## Rraga (Ras-related GTP-binding protein A), Mus musculus

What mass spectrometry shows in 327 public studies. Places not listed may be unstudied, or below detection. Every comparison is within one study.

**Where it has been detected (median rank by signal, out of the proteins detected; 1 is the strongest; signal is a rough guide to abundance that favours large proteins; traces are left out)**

* MII oocytes — no. 400 of 5200 (2 studies, 300 to 490)
* late 1-cell embryo — no. 480 of 5200 (2 studies, 290 to 670)
* late 2-cell embryo — no. 490 of 5200 (2 studies, 350 to 640)
* 8-cell embryo — no. 740 of 3400 (2 studies, 610 to 870)
* 4-cell embryo — no. 740 of 3300 (2 studies, 530 to 950)
* IMG microglial cells — no. 1200 of 7700 (2 studies, 910 to 1400)
* nucleus pulposus — no. 860 of 4300 (1 study)
* nucleus accumbens — no. 1000 of 5400 (1 study)
* morula — no. 920 of 4300 (2 studies, 770 to 1100)
* quadriceps muscle — no. 910 of 4200 (2 studies, 780 to 1000)
* germinal vesicle oocytes — no. 890 of 3800 (2 studies, 880 to 910)
* blood myeloid cells — no. 1100 of 6000 (1 study)
* gonadal adipose tissue — no. 1200 of 6400 (1 study)
* oocytes — no. 710 of 2000 (5 studies, 320 to 3900)
* spinal cord macrophages — no. 1500 of 8400 (1 study)
* lens fiber cells — no. 820 of 2300 (1 study)
* bone marrow-derived macrophages — no. 1400 of 6200 (8 studies, middle half 1200 to 2000)
* oocytes and preimplantation embryos — no. 900 of 2600 (1 study)
* metaphase II oocytes — no. 730 of 1600 (1 study)
* cortical thymic epithelial cells — no. 1000 of 2900 (1 study)
* 1-cell embryo — no. 750 of 1500 (1 study)
* midbrain — no. 1400 of 5100 (1 study)
* gastrocnemius muscle — no. 1200 of 4100 (3 studies, 1100 to 1900)
* primary myoblasts — no. 1500 of 6000 (1 study)
* 2-cell embryo — no. 760 of 1500 (1 study)
* adipose tissue — no. 1600 of 6500 (1 study)
* thoracic aorta — no. 1800 of 7900 (1 study)
* visceral adipose tissue — no. 2000 of 8700 (1 study)
* primary neurons — no. 2000 of 9200 (1 study)
* subcutaneous adipose tissue — no. 2000 of 8700 (1 study)
* tenocytes — no. 1700 of 6200 (1 study)
* embryo — no. 1600 of 5400 (2 studies, 550 to 2600)
* small cell lung cancer cells — no. 1600 of 5700 (1 study)
* glomeruli — no. 2200 of 9700 (1 study)
* subcutaneous white adipose tissue — no. 1700 of 6100 (3 studies, 1400 to 2400)
* brown adipose tissue — no. 1700 of 6000 (5 studies, 1600 to 3300)
* N9 microglia — no. 1800 of 6300 (1 study)
* microglia — no. 1700 of 5600 (8 studies, middle half 1400 to 2300)
* aorta — no. 1500 of 4400 (3 studies, 1300 to 2800)
* thalamus — no. 2200 of 8800 (1 study)
* alveolar macrophages — no. 1500 of 4000 (1 study)
* kidney tubules — no. 1900 of 6100 (2 studies, 1800 to 2000)
* gonadal white adipocytes — no. 2100 of 7600 (1 study)
* Hepa 1-6 cells — no. 2000 of 6100 (2 studies, 1800 to 2100)
* dorsal root ganglion — no. 2200 of 7600 (2 studies, 2000 to 2400)
* fibroblasts — no. 2300 of 7900 (1 study)
* soleus muscle — no. 1800 of 5000 (3 studies, 1700 to 1900)
* spleen — no. 2300 of 7800 (8 studies, middle half 2100 to 2900)
* cortical astrocytes — no. 2100 of 6500 (1 study)
* cortical neurons — no. 1900 of 5400 (4 studies, 1600 to 2500)
* tibialis anterior muscle — no. 1400 of 3000 (1 study)
* C2C12 cells — no. 2100 of 6100 (2 studies, 1900 to 2200)
* lung neutrophils — no. 1700 of 4200 (1 study)
* neuroblastoma tumor — no. 2400 of 8200 (2 studies, 2000 to 2800)
* kidney — no. 2200 of 6600 (13 studies, middle half 1900 to 2600)
* NIH-3T3 cells — no. 2200 of 6800 (3 studies, 1700 to 2500)
* somites — no. 2300 of 7500 (1 study)
* head — no. 2100 of 5800 (1 study)
* blastocyst — no. 2000 of 5200 (2 studies, 1000 to 2900)
* lung — no. 2300 of 7000 (7 studies, 1800 to 2700)
* 3T3-L1 adipocytes — no. 1300 of 2200 (1 study)
* hepatoma cells — no. 2600 of 8600 (1 study)
* embryonic fibroblasts — no. 2100 of 5700 (14 studies, middle half 1800 to 2600)
* sciatic nerve — no. 1900 of 4500 (3 studies, 1900 to 2600)
* immortalized macrophages — no. 2000 of 4900 (1 study)
* cortico-hippocampal neurons — no. 1800 of 3800 (1 study)
* mast cells — no. 2400 of 6600 (1 study)
* anterior presomitic mesoderm — no. 2500 of 7500 (1 study)
* AML12 cells — no. 1900 of 4100 (3 studies, 1800 to 4700)
* CD4+ T cells — no. 2500 of 7400 (3 studies, 2500 to 4300)
* bone marrow — no. 2600 of 7600 (2 studies, 1500 to 3600)
* ventral tegmental area — no. 1700 of 3200 (1 study)
* RAW264.7 cells — no. 2200 of 5300 (3 studies, 1200 to 3900)
* left ventricle — no. 2100 of 5000 (2 studies, 1700 to 2500)
* thymus — no. 2700 of 7900 (2 studies, 2300 to 3100)
* cerebral microvessels — no. 1500 of 2300 (1 study)
* large intestine — no. 2600 of 7300 (1 study)
* jejunum — no. 2700 of 7600 (2 studies, 2200 to 3200)
* hippocampus — no. 2000 of 4200 (20 studies, middle half 1500 to 2400)
* retina — no. 2100 of 4500 (5 studies, 1800 to 3000)
* posterior presomitic mesoderm — no. 2600 of 7400 (1 study)
* pancreas — no. 2700 of 7400 (2 studies, 2000 to 3300)
* NSC-34 cells — no. 2500 of 6300 (1 study)
* CD8+ T cells — no. 2600 of 6700 (9 studies, middle half 2200 to 3300)
* corpus callosum — no. 2300 of 5100 (2 studies, 2000 to 2500)
* cerebral cortex — no. 2600 of 6600 (7 studies, 1300 to 3400)
* pancreatic islets — no. 2900 of 8500 (2 studies, 1900 to 3900)
* glomerulus — no. 2700 of 7400 (2 studies, 2700 to 2800)
* colon (Mus musculus with Citrobacter rodentium) — no. 2200 of 4700 (1 study)
* heart — no. 2300 of 5200 (8 studies, middle half 2100 to 2600)
* liver endothelial cells — no. 2100 of 4100 (1 study)
* Th17 cells — no. 1800 of 3100 (1 study)
* pancreatic cancer cells — no. 2700 of 7100 (1 study)
* GT1-7 cells — no. 2000 of 3700 (1 study)
* T cells — no. 2800 of 7400 (1 study)
* lung adenocarcinoma cells — no. 2400 of 5500 (1 study)
* small intestine epithelium — no. 2300 of 4900 (1 study)
* small intestine — no. 2700 of 6900 (1 study)
* skeletal muscle — no. 2000 of 3800 (9 studies, middle half 1500 to 2200)
* striatum — no. 2400 of 5400 (4 studies, 1100 to 3100)
* cerebellum — no. 2500 of 5700 (6 studies, 380 to 3600)
* stomach — no. 2900 of 7700 (3 studies, 2100 to 3000)
* muscle — no. 2000 of 3500 (1 study)
* MEF cells — no. 2400 of 5100 (1 study)
* lens — no. 1900 of 3100 (2 studies, 1800 to 2000)
* olfactory bulb — no. 1800 of 2800 (1 study)
* hypothalamus — no. 2700 of 6300 (4 studies, 1100 to 4800)
* brainstem — no. 2000 of 3300 (1 study)
* gastric epithelial cells — no. 2300 of 4400 (1 study)
* MIN6 cells — no. 2600 of 5600 (2 studies, 1700 to 3500)
* neocortex — no. 2500 of 5100 (1 study)
* mIMCD3 cells — no. 2600 of 5400 (1 study)
* forebrain excitatory neurons — no. 2500 of 4700 (1 study)
* γδT17 cells — no. 2800 of 6100 (1 study)
* NCU10K cells — no. 2200 of 3600 (1 study)
* brain — no. 2900 of 6000 (22 studies, middle half 1900 to 3400)
* BV-2 cells — no. 3000 of 6100 (2 studies)
* cytotoxic T cells — no. 3100 of 6800 (3 studies, 2700 to 3100)
* Th2 cells — no. 3200 of 7100 (1 study)
* embryonic stem cells — no. 3000 of 6000 (10 studies, middle half 2800 to 3800)
* gastruloids — no. 2900 of 5500 (1 study)
* liver — no. 2900 of 5700 (34 studies, middle half 2400 to 3400)
* astrocytes — no. 3300 of 6800 (2 studies, 2500 to 4100)
* B16-F10 cells — no. 3400 of 7400 (1 study)
* hepatocytes — no. 2800 of 4900 (4 studies, 1200 to 4000)
* epididymal white adipose tissue — no. 3300 of 6700 (2 studies, 2300 to 4200)
* alveolar type 2 cells — no. 2500 of 3700 (1 study)
* brain endothelial cells — no. 3400 of 7200 (1 study)
* cortex — no. 3000 of 5400 (2 studies, 2500 to 3500)
* bone marrow inflammatory monocytes — no. 3400 of 6700 (1 study)
* intestinal epithelial cells — no. 3600 of 7300 (1 study)
* spinal cord — no. 3000 of 5300 (2 studies, 1900 to 4200)
* immortalized bone marrow-derived macrophages — no. 3100 of 5400 (2 studies, 2100 to 4100)
* B cells — no. 3500 of 6800 (2 studies, 1700 to 5200)
* heart left ventricle — no. 3000 of 5100 (2 studies, 2700 to 3300)
* kidney medullary cells — no. 2700 of 4200 (1 study)
* ovary — no. 3500 of 6900 (2 studies, 2300 to 4700)
* cardiomyocytes — no. 3200 of 5800 (2 studies, 2700 to 3800)
* pancreatic cancer organoids — no. 3000 of 5100 (1 study)
* AML cells — no. 3200 of 5600 (1 study)
* sperm — no. 3000 of 4700 (2 studies, 2400 to 3500)
* testis — no. 3700 of 7200 (5 studies, 2100 to 6500)
* T-cell blasts — no. 2900 of 4100 (1 study)
* intestine — no. 4000 of 7800 (2 studies, 3400 to 4500)
* hippocampal neurons — no. 3900 of 7300 (2 studies, 3200 to 4500)
* Paneth cells — no. 3100 of 4600 (1 study)
* colon — no. 4200 of 8200 (4 studies, 2900 to 5700)
* LM3 cells — no. 3500 of 5800 (1 study)
* activated B cells — no. 4200 of 7800 (2 studies, 2800 to 5500)
* colon epithelial cells — no. 3700 of 6200 (2 studies, 2800 to 4700)
* Neuro-2a cells — no. 4100 of 7200 (2 studies, 3300 to 4900)
* blood progenitor cells — no. 4700 of 8300 (1 study)
* ML-1 cells — no. 4400 of 7000 (1 study)
* pelvis — no. 4100 of 6100 (1 study)
* J774A.1 cells — no. 4100 of 5900 (1 study)
* muscle stem cells — no. 4600 of 6900 (1 study)
* kidney glomerulus — no. 5800 of 8800 (1 study)

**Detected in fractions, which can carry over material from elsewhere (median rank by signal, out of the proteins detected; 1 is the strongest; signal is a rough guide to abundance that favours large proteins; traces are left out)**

* hepatic stellate cells, membranes — no. 770 of 3900 (1 study)
* brain endothelial cells, extracellular vesicles — no. 1100 of 4900 (1 study)
* E0771 LM2 cells, plasma membrane — no. 940 of 3300 (1 study)
* cerebral cortex, cytosol — no. 1700 of 8200 (1 study)
* hippocampus, cytosol — no. 1800 of 7800 (1 study)
* bone marrow, membranes — no. 2000 of 8900 (1 study)
* bone marrow, cytoplasm — no. 2100 of 7300 (1 study)
* C2C12 cells, cytoplasm — no. 2100 of 6900 (1 study)

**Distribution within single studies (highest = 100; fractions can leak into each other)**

* MII oocytes 100, 4-cell embryo 88, 8-cell embryo 83, late 2-cell embryo 81, down to blastocyst 49
* gonadal adipose tissue 100, subcutaneous white adipose tissue 81, brain 70, bone marrow 60, down to liver 22
* fractions of 4T1 cells: large extracellular vesicles 100, small extracellular vesicles 75, blebbisomes 69, 2800 g pellet 64, down to motile vesicles 35

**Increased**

* splenic follicular B cells from mice, sorted and activated in culture with anti-IgM and IL-4 for 24 h; Myc knockout vs control: 1.5× (n=3)
* single pre-implantation mouse embryos; mTOR inhibitor (5 days) vs normal E4.5: 2.6× (n=4)
* FACS-sorted blood progenitor cells from mice; GATA-2 -77 enhancer mutant vs wild type: 1.7× (n=3)
* membrane fraction of bone marrow cells from INR leukemic mice co-cultured with bone marrow endothelial cells; Compound 27 Elovl1 inhibitor (7 days) vs vehicle: 1.9× (n=3)
* cultured dorsal root ganglion explants of adult wild-type mice; oxaliplatin (50 uM, 48 h) vs vehicle: 1.6× (n=4)
* mouse embryonic stem cell-derived gastruloids; 48 h vs 0 h: 1.7× (n=3)
* mouse embryonic stem cell-derived gastruloids; 72 h vs 0 h: 1.5× (n=3)
* mouse embryonic stem cell-derived gastruloids; 96 h vs 0 h: 1.6× (n=3)
* cytoplasmic fraction of livers from 3-month-old C57BL/6 mice; hepatocyte-specific Atg7 knockout vs control: 2.4×
* mouse embryonic fibroblast (MEF) cells; osmotic stress (sucrose 450 mosm/L, 24 h) vs control medium, both Bpgm knockdown: 1.8× (n=5)
* acutely isolated (CD11b MACS) microglia from mice; Cln3Δex7/8 homozygous vs control, at 3 months of age: 1.7× (n=5)
* oocytes isolated from mouse ovaries; postnatal day 15 vs day 10: 3× (n=6)
* pancreatic islets of female mice; beta-cell Vps41 knockout vs floxed control: 2.4× (n=3)

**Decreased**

* primary B cells from mouse lymph nodes, activated in culture; LPS + IL-4 stimulation vs naive: 1.8× (n=3)
* EpCAM+ colonic epithelial cells sorted from distal colon of C57BL/6 mice; wild-type C. rodentium-attached cells (6 dpi) vs uninfected: 1.3× (n=3)
* EpCAM+ colonic epithelial cells sorted from distal colon of C57BL/6 mice; CRM12 C. rodentium-attached cells (6 dpi) vs uninfected: 1.5× (n=3)
* NP-40 soluble fraction of left ventricles of 14-17 week old mice; Rbm20 P635L knock-in vs wild type: 1.5× (n=6)
* immortalized mouse macrophages (wild type); LPS (6 h) vs untreated: 2.8× (n=3)
* immortalized mouse macrophages (wild type); LPS (24 h) vs untreated: 4.3× (n=3)
* immortalized mouse macrophages with CRISPR MARCKS knockout; LPS (6 h) vs untreated, in MARCKS knockout cells: 4× (n=3)
* immortalized mouse macrophages with CRISPR MARCKS knockout; LPS (24 h) vs untreated, in MARCKS knockout cells: 4.4× (n=3)
* cytoplasmic fraction of livers from 3-month-old C57BL/6 mice; p62 T352A knock-in vs p62 wild type, both with hepatocyte Atg7 knockout: 2.5×
* photoreceptor segments of retinas from 2.5-month-old mice; rod-specific Vhl knockout vs control: 2.5× (n=6)

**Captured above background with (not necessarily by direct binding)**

* anti-HA pull-downs from immortalized mouse embryonic fibroblasts; LysoTag lysosome IP vs mock IP, wild-type VPS35: 19× (n=6)
* anti-HA pull-downs from immortalized mouse embryonic fibroblasts; LysoTag lysosome IP vs mock IP, VPS35 D620N: 34× (n=6)
* anti-HA pull-downs from homozygous VPS35 D620N knock-in mouse embryonic fibroblasts; LysoTag lysosome IP vs mock IP: 8× (n=6)
* anti-HA lysosome immunoprecipitates from mouse Neuro-2a neuroblastoma cells; TMEM192-3xHA anti-HA LysoIP vs untagged background, cells without human APOE: 9.4× (n=3)

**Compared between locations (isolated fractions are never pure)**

* extracellular vesicles from mouse 4T1 breast cancer cells; MoVes vs small EVs: 1.9× lower (n=3)
* extracellular vesicles from mouse 4T1 breast cancer cells; MoVes vs large EVs: 3.2× lower (n=3)
* Mus musculus; isolated brain endothelial cells vs full brain tissue: 2× lower (n=4)
* Mus musculus; GFP-positive interneurons vs GFP-negative cells, both from sham mice: 3.2× higher (n=6)
* Mus musculus; cTECs vs mTECs: 1.3× higher (n=3)
* Mus musculus nuclear extract; kidney vs liver, ZT10: 3.3× higher (n=3)
* Mus musculus; liver vs brain: 1.4× lower (n=2)
* Mus musculus nuclear extract; lung vs liver, ZT7: 2.9× higher (n=3)